**MRX3 (MIOREX complex component 3), Saccharomyces cerevisiae [P38172]**

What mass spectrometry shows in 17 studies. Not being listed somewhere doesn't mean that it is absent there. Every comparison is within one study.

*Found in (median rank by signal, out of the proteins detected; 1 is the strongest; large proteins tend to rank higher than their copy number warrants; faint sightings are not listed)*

  cultured cells: rank 2200 of 3900 (8 studies, middle half 1900 to 2700)

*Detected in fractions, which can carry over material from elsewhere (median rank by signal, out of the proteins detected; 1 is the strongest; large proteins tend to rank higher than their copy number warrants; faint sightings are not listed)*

  cultured cells, mitochondria: rank 700 of 2700 (2 studies, 660 to 750)

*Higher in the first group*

  tunicamycin (4 h) vs untreated, in wild-type Saccharomyces cerevisiae cells grown in SCD medium: 2.5-fold (n=4)
  tunicamycin (4 h) vs untreated, in rpn4 deletion cells, in wild-type Saccharomyces cerevisiae cells grown in SCD medium: 1.8-fold (n=4)
  nitrogen limitation (C/N 30) vs carbon limitation, in Saccharomyces cerevisiae chemostat cultures at dilution rate 0.2 per hour: 2.6-fold (n=2)
  nitrogen limitation (C/N 50) vs carbon limitation, in Saccharomyces cerevisiae chemostat cultures at dilution rate 0.2 per hour: 4.2-fold (n=2)
  nitrogen limitation (C/N 115) vs carbon limitation, in Saccharomyces cerevisiae chemostat cultures at dilution rate 0.2 per hour: 4-fold (n=2)
  10 h vs 0 h in sporulation medium, in diploid SK1 budding yeast cells: 2.1-fold (n=3)
  ethanol vs glucose as carbon source, wild type, in Saccharomyces cerevisiae cells: quantified only in WT ethanol (n=4)

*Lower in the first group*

  2 h recovery vs YPE growth, wild type, in Saccharomyces cerevisiae cells: 1.6-fold (n=3)

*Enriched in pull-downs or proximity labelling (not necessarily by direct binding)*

  Mic60-PA pull-down vs untagged wild-type control, in Protein A affinity purifications from Saccharomyces cerevisiae mitochondria: 29-fold (n=4)
  Psd1-His vs untagged wild type, in Psd1-His containing complexes from mitochondria of Saccharomyces cerevisiae: 7.4-fold (n=4)
  intermembrane space APEX vs no APEX, wild type, in streptavidin pull-downs of biotinylated proteins from isolated mitochondria of Saccharomyces cerevisiae: 7-fold (n=4)